== Serine--tRNA ligase (serS), Pseudomonas aeruginosa ==

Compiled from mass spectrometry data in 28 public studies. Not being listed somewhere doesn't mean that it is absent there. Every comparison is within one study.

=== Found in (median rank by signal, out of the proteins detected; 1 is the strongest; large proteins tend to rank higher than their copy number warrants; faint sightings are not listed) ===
  cultured cells  rank 370 of 2600 (21 studies, middle half 330 to 450)
  cultured cells (Pseudomonas aeruginosa with Pseudomonas phage phiKZ)  rank 470 of 3000 (2 studies, 370 to 570)
  intracellular in epithelial cells (Pseudomonas aeruginosa with Homo sapiens)  rank 670 of 4200 (1 study)
  cultured cells (Pseudomonas aeruginosa with Pseudomonas phage WCHPA-P1)  rank 1200 of 3400 (1 study)

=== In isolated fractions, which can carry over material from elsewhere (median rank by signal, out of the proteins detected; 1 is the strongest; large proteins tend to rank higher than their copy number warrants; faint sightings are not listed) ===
  cultured cells, cell surface  rank 130 of 930 (1 study)
  cultured cells, soluble fraction  rank 310 of 2200 (1 study)
  cultured cells, membranes  rank 510 of 3600 (1 study)
  cultured cells, extracellular vesicles  rank 470 of 1800 (1 study)

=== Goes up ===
  Pseudomonas aeruginosa UCBPP-PA14 cells in MOPS minimal medium; nutrient-replete growth vs 48 h nitrogen starvation: 1.7-fold (n=4)

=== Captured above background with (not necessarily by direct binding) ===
  probe-labelled, biotin-enriched proteins from Pseudomonas aeruginosa PAO1 cells; heme probe IW39 vs DMSO, cells grown in LB medium: 2-fold (n=4)